# Golgin subfamily A member 7 (Golga7) in Mus musculus [Q91W53]

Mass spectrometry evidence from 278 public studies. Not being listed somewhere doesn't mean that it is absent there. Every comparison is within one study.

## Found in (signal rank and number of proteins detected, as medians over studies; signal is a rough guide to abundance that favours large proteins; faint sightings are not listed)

• full-grown oocytes  no. 650 of 4200 (1 study)
• mini-oocytes  no. 970 of 6000 (1 study)
• spinal cord macrophages  no. 1800 of 8400 (1 study)
• C2C12 myotubes  no. 1600 of 5300 (2 studies, 1100 to 2000)
• hepatoma cells  no. 2100 of 8600 (1 study)
• circle of Willis  no. 1400 of 4000 (1 study)
• spinal cord  no. 1600 of 5300 (2 studies, 1100 to 2200)
• hepatocytes  no. 1800 of 5300 (2 studies, 1300 to 2200)
• astrocytes  no. 2000 of 6800 (2 studies, 1700 to 2400)
• morula  no. 1500 of 3300 (1 study)
• pancreatic cancer organoids  no. 1900 of 5100 (1 study)
• blood myeloid cells  no. 2100 of 6000 (1 study)
• pancreatic islets  no. 2500 of 8400 (3 studies, 1900 to 2800)
• kidney glomerulus  no. 2700 of 8800 (1 study)
• cortex  no. 2300 of 6700 (1 study)
• glomeruli  no. 2800 of 9700 (1 study)
• colon epithelium (Mus musculus with Citrobacter rodentium)  no. 2300 of 6300 (1 study)
• liver-recruited macrophages  no. 2000 of 4600 (1 study)
• Hepa 1-6 cells  no. 2400 of 6100 (2 studies, 1300 to 3400)
• sciatic nerve  no. 2600 of 7000 (3 studies, 1900 to 2800)
• intestinal epithelial cells  no. 2600 of 7300 (1 study)
• Hoxb8-derived neutrophils  no. 2000 of 3900 (1 study)
• oocytes  no. 1900 of 3600 (2 studies, 1600 to 2200)
• lung neutrophils  no. 2100 of 4200 (1 study)
• NIH-3T3 cells  no. 2700 of 6800 (1 study)
• pancreatic cancer cells  no. 2700 of 7100 (1 study)
• peritoneal macrophages  no. 2700 of 6800 (1 study)
• colon epithelial cells  no. 2700 of 6800 (1 study)
• mast cells  no. 2700 of 6600 (1 study)
• paw skin  no. 2800 of 6900 (2 studies, 2400 to 3100)
• corpus callosum  no. 2500 of 5100 (2 studies, 2100 to 2800)
• cerebellum  no. 2800 of 6600 (5 studies, 2400 to 4300)
• lung  no. 3000 of 7400 (8 studies, middle half 2500 to 3600)
• induced regulatory T cells  no. 2200 of 3800 (1 study)
• Th17 cells  no. 2800 of 6000 (1 study)
• bone marrow  no. 3200 of 7600 (2 studies, 3100 to 3300)
• cardiomyocytes  no. 2700 of 5500 (1 study)
• large intestine  no. 3100 of 7300 (1 study)
• hippocampus  no. 2900 of 6000 (15 studies, middle half 2200 to 3200)
• skeletal muscle  no. 3200 of 7500 (2 studies, 2600 to 3900)
• fibroblasts  no. 3400 of 7900 (1 study)
• C2C12 cells  no. 3000 of 6100 (2 studies, 2700 to 3200)
• γδT17 cells  no. 3000 of 6100 (1 study)
• stomach  no. 3400 of 7700 (3 studies, 2600 to 4400)
• striatum  no. 3200 of 7200 (4 studies, 2200 to 3700)
• retina  no. 3000 of 5900 (4 studies, 2700 to 3800)
• macrophages  no. 2900 of 5500 (2 studies, 2700 to 3000)
• cerebral cortex  no. 3200 of 7000 (5 studies, 2300 to 4400)
• gonadal white adipocytes  no. 3400 of 7600 (1 study)
• alveolar macrophages  no. 2500 of 4000 (1 study)
• cultured microglia  no. 3300 of 7000 (1 study)
• liver sinusoidal endothelial cells  no. 3200 of 6500 (1 study)
• Hoxb8 progenitor cells  no. 2700 of 4800 (1 study)
• brain endothelial cells  no. 2900 of 5500 (3 studies, 2700 to 3200)
• hematopoietic progenitor cells  no. 3200 of 6600 (1 study)
• dentate gyrus  no. 2700 of 4700 (1 study)
• J774A.1 cells  no. 3100 of 5900 (1 study)
• brain  no. 3300 of 6600 (20 studies, middle half 2800 to 3600)
• calvarial osteoblasts  no. 2800 of 4800 (1 study)
• activated CD4+ T cells  no. 2800 of 4600 (2 studies, 2300 to 3200)
• mesangial cells  no. 2400 of 3500 (1 study)
• gastric epithelial cells  no. 2700 of 4400 (1 study)
• mIMCD3 cells  no. 3100 of 5400 (1 study)
• gonadal adipose tissue  no. 3300 of 6400 (1 study)
• subcutaneous white adipose tissue  no. 3300 of 6100 (3 studies, 3200 to 4500)
• podocytes  no. 3100 of 5500 (2 studies, 2200 to 4000)
• spinal cord stem cell cultures  no. 3000 of 4900 (1 study)
• embryonic stem cells  no. 3400 of 6200 (8 studies, middle half 2700 to 4400)
• glomerulus  no. 2800 of 4200 (3 studies, 1900 to 4000)
• lymph node T cells  no. 3600 of 7000 (1 study)
• hippocampal neurons  no. 3700 of 7300 (2 studies, 2800 to 4600)
• CD4+ T cells  no. 3600 of 7100 (5 studies, 3000 to 5100)
• small intestine epithelium  no. 3000 of 4900 (1 study)
• microglia  no. 3600 of 6800 (4 studies, 2600 to 6100)
• cortical neurons  no. 3600 of 6900 (3 studies, 3100 to 5900)
• MIN6 cells  no. 4000 of 8300 (1 study)
• soleus muscle  no. 3000 of 4800 (1 study)
• liver  no. 3400 of 5800 (30 studies, middle half 3000 to 4000)
• leukemia stem cells  no. 3400 of 6100 (2 studies, 2100 to 4700)
• kidney tubules  no. 3600 of 6600 (1 study)
• dorsal root ganglion  no. 3900 of 7900 (3 studies, 1900 to 4800)
• embryonic fibroblasts  no. 3600 of 6700 (11 studies, middle half 2500 to 3900)
• primary myoblasts  no. 3400 of 6000 (1 study)
• thoracic aorta  no. 4000 of 7900 (1 study)
• kidney  no. 3500 of 6200 (12 studies, middle half 3000 to 4200)
• bone marrow-derived macrophages  no. 3600 of 6300 (5 studies, 2100 to 4600)
• heart  no. 3000 of 4500 (3 studies, 2700 to 3800)
• pancreas  no. 3900 of 7400 (2 studies, 2800 to 5000)
• BV-2 cells  no. 4100 of 8100 (1 study)
• thalamus  no. 4200 of 8800 (1 study)
• cytotoxic T cells  no. 3700 of 6700 (4 studies, 3300 to 4000)
• jejunum  no. 4000 of 7600 (2 studies, 3800 to 4200)
• adipose tissue  no. 3700 of 6500 (1 study)
• intestine  no. 4100 of 7800 (2 studies, 2800 to 5400)
• colon  no. 4400 of 8800 (3 studies, 2700 to 4800)
• muscle stem cells  no. 3900 of 6900 (1 study)
• CD8+ T cells  no. 4000 of 7100 (8 studies, middle half 3400 to 4600)
• hypothalamus  no. 4000 of 6700 (4 studies, 3600 to 4600)
• epididymal white adipose tissue  no. 4000 of 6700 (2 studies, 3900 to 4100)
• lung fibroblasts  no. 4100 of 7100 (1 study)
• Th2 cells  no. 4200 of 7200 (2 studies, 3900 to 4400)
• primary neurons  no. 4800 of 9200 (1 study)
• IMG microglial cells  no. 4400 of 7700 (2 studies, 4200 to 4700)
• spleen  no. 4600 of 8200 (6 studies, 3000 to 5700)
• forebrain  no. 4400 of 7600 (1 study)
• small cell lung cancer cells  no. 3800 of 5700 (1 study)
• B16 cells  no. 3800 of 5600 (1 study)
• lung tumor  no. 3800 of 5500 (1 study)
• preosteoclasts  no. 3800 of 5600 (1 study)
• T cells  no. 4500 of 7400 (1 study)
• cortical astrocytes  no. 4200 of 6500 (1 study)
• Ba/F3 cells  no. 4000 of 5700 (1 study)
• prefrontal cortex  no. 4100 of 6200 (1 study)
• subcutaneous adipose tissue  no. 4900 of 8700 (1 study)
• activated B cells  no. 4600 of 7800 (2 studies, 4200 to 5100)
• brown adipose tissue  no. 4100 of 6100 (3 studies, 3500 to 4900)
• visceral adipose tissue  no. 5000 of 8700 (1 study)
• splenic red pulp macrophages  no. 4300 of 6400 (1 study)
• pelvis  no. 4200 of 6100 (1 study)
• immortalized bone marrow-derived macrophages  no. 4300 of 6300 (1 study)
• thymus  no. 4800 of 7900 (2 studies, 4700 to 5000)
• ovary  no. 4500 of 6900 (2 studies, 3600 to 5500)
• tenocytes  no. 4300 of 6200 (1 study)
• forearm bone  no. 4400 of 6400 (1 study)
• B16-F10 cells  no. 4800 of 7400 (1 study)
• ML-1 cells  no. 4700 of 7000 (1 study)
• small intestine  no. 4700 of 6900 (1 study)
• posterior presomitic mesoderm  no. 4900 of 7400 (1 study)
• anterior presomitic mesoderm  no. 5000 of 7500 (1 study)
• blood progenitor cells  no. 5300 of 8300 (1 study)
• somites  no. 5100 of 7500 (1 study)
• testis  no. 5500 of 8500 (4 studies, 2500 to 7100)

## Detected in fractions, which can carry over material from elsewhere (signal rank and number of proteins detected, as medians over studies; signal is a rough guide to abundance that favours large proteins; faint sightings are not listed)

• brain and spinal cord, myelin  no. 300 of 4400 (1 study)
• B16-F1R2 cells, extracellular vesicles  no. 200 of 1500 (1 study)
• B16-F1 cells, extracellular vesicles  no. 260 of 1500 (1 study)
• brain, myelin  no. 270 of 1300 (2 studies, 170 to 370)
• cytotoxic T cells, extracellular vesicles  no. 320 of 1500 (1 study)
• B16-F10 cells, extracellular vesicles  no. 320 of 1400 (2 studies, 270 to 370)
• E0771 LM2 cells, plasma membrane  no. 540 of 3300 (1 study)
• T-cell blasts, exosomes  no. 520 of 3100 (1 study)
• T-cell blasts, T-cell immunological synaptosomes  no. 730 of 3300 (1 study)
• dermal microvascular endothelial cells, extracellular vesicles  no. 800 of 3300 (1 study)
• C2C12 cells, nucleus  no. 1300 of 5800 (1 study)
• bone marrow, membranes  no. 1600 of 8500 (1 study)
• brain microvessels, microvascular fragments  no. 1800 of 9100 (1 study)

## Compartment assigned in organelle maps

• plasma membrane (UniProt gives Golgi)  cortical neurons, E14TG2a cells

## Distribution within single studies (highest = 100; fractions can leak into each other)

• cultured microglia 100, BV-2 cells 73, microglia 28
• lung 100, liver 97, stomach 83, brain 70, down to kidney 47
• dorsal spinal cord 100, paw skin 73, sciatic nerve 64, dorsal root ganglion 35
• fractions of neural stem cells: nucleus 100, whole 70, cytosol 44

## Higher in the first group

• 4 weeks vs 1 week of age, in brain of C57BL/6J mice: 1.9x (n=9)
• Elp3 knockout vs control, both with 50 nM rapamycin, in mouse EPP2 pancreatic cancer cells with doxycycline-induced Cas9: 1.6x (n=5)
• RDEB vs wild type, 3-4 weeks old, in forepaws of mice: quantified only in RDEB 4 wk (n=3)
• day 4 neutrophils vs day 0 progenitors, control cells, in neutrophils differentiated from mouse Hoxb8 cells for 4 days vs mouse Hoxb8 cell-derived progenitors, before differentiation: 1.8x (n=3)
• LPS (6 h) vs untreated, in MARCKS knockout cells, in immortalized mouse macrophages with CRISPR MARCKS knockout: 2.3x (n=3)
• Coxiella burnetii infection vs uninfected, in extracellular vesicles from J774 mouse macrophage cultures: 1.8x
• IL-4 and IL-33 vs untreated, in cultured primary mouse mast cells: 2x (n=4)
• IgE, IL-4 and IL-33 vs untreated, in cultured primary mouse mast cells: 1.9x (n=4)
• osmotic stress (sucrose 450 mosm/L, 24 h) vs control medium, both mock transfected, in mouse embryonic fibroblast (MEF) cells: 1.7x (n=5)
• bafilomycin A1 vs mock, in MutuDC dendritic cell line from mouse: 1.7x (n=3)
• postnatal day 15 vs day 10, in oocytes isolated from mouse ovaries: quantified only in P15 (n=6)
• IFN-γ activation vs resting, in phagosomes isolated from RAW264.7 mouse macrophages: 3.5x (n=3)
• zygotene vs leptotene spermatocytes, in sorted male germ cells from mouse testis: 3.8x (n=3)

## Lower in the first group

• 8-cell embryo vs 4-cell embryo, in mouse oocytes and preimplantation embryos: 2.5x (n=3)
• Ndufs4 knockout vs non-targeting control, in allograft tumors of mouse melanoma cells grown in C57BL/6 mice: 1.4x (n=4)
• APP NL-G-F knock-in vs wild type, 12 months old, in CD11b-positive microglia isolated from cerebrum of mice: 1.7x (n=3)
• 4F mini-oocytes (day 21) vs in vivo fully grown oocytes, in oocyte-like cells (mini-oocytes) induced in culture from mouse embryonic stem cells vs fully grown oocytes collected from ovaries of mice: 1.8x (n=3)
• round spermatids vs late diplotene spermatocytes, in sorted male germ cells from mouse testis: 2.1x (n=3)

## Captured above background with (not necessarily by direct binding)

• FZD4-BioID pull-down vs GFP-BioID pull-down, in streptavidin pull-downs of V5-FZD4-BioID from mouse bEnd.3 brain endothelial cells vs streptavidin pull-downs of GFP-BioID from mouse bEnd.3 brain endothelial cells: 3.3x (n=2)
• TH-Cre;Rosa26-TurboID biotinylated-protein pull-down vs wild-type without TurboID, in streptavidin pull-downs from brainstem of adult mice: quantified only in TurboID mice (n=3)
• CD5-OST pull-down vs wild-type control pull-down, not stimulated, in Strep-Tactin pull-downs from short-term expanded primary CD4+ T cells of mice: 44x (n=3)
• CD5-OST pull-down vs wild-type control pull-down, anti-CD3 and anti-CD4 stimulation for 30 s, in Strep-Tactin pull-downs from short-term expanded primary CD4+ T cells of mice: 12x (n=3)
• CD5-OST pull-down vs wild-type control pull-down, anti-CD3 and anti-CD4 stimulation for 120 s, in Strep-Tactin pull-downs from short-term expanded primary CD4+ T cells of mice: 19x (n=3)
• CD5-OST pull-down vs wild-type control pull-down, anti-CD3 and anti-CD4 stimulation for 300 s, in Strep-Tactin pull-downs from short-term expanded primary CD4+ T cells of mice: 16x (n=3)
• hydroxylamine-treated vs no-hydroxylamine control, LPS-stimulated cells, in acyl-biotin exchange pull-downs from immortalized mouse bone marrow-derived macrophages: quantified only in LPS HA+ (n=3)
• ZDHHC20 Y181G vs wild-type ZDHHC20, both with C18-Bz palmitate probe, in probe-labelled protein pull-downs from mouse PDA530 Met pancreatic cancer cells overexpressing ZDHHC20: 3x (n=4)

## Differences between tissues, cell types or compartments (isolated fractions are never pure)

• dorsal spinal cord vs dorsal root ganglia, in Mus musculus: 2.7x higher (n=6)
• kidney vs brain, in Mus musculus: 1.6x lower (n=2)
• liver vs brain, in Mus musculus: 1.8x lower (n=2)
• liver vs brain, in Mus musculus: 1.6x lower (n=2)
• nucleus vs cytosol, in mouse neural stem cells: 2.1x higher (n=4)
• TIS vs parental cell lysate, in Mus musculus T-cell blasts: 39x higher (n=3)
• exosomes vs parental cell lysate, in Mus musculus T-cell blasts: 99x higher (n=3)
• TIS vs parental cell lysate, in Mus musculus T-cell blasts: 76x higher (n=3)
• exosomes vs parental cell lysate, in Mus musculus T-cell blasts: 20x higher (n=3)